# RPSA (Small ribosomal subunit protein uS2) in Felis catus

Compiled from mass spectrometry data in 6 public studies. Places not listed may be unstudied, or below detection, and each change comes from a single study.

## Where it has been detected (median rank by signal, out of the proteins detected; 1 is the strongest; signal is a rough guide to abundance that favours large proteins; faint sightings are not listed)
* brain [no. 230 of 1300 (1 study)]
* oocytes [no. 380 of 3200 (1 study)]
* renal cortex [no. 590 of 2600 (1 study)]
* renal medulla [no. 600 of 2400 (1 study)]
* heart [no. 340 of 530 (1 study)]
* connective tissue [no. 860 of 1800 (1 study)]
* blood serum [no. 800 of 1600 (1 study)]
* skeletal muscle [no. 1200 of 2100 (1 study)]